Homo sapiens C-type lectin domain family 4 member F (CLEC4F)

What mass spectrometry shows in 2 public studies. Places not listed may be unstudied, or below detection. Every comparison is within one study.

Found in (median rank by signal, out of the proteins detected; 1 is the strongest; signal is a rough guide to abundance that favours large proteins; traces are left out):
* interventricular septum; #2000 of 5400 (1 study)
* astrocytes; #3100 of 5600 (1 study)
* astrocytes (Homo sapiens with Severe acute respiratory syndrome coronavirus 2); #3800 of 5600 (1 study)

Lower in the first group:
* primary human brain astrocytes cultured from healthy cortical tissue; SARS-CoV-2 infection vs mock: 1.7-fold (n=3)
* primary human brain astrocytes cultured from healthy cortical tissue; HIV-1 and SARS-CoV-2 co-infection vs mock: 1.7-fold (n=3)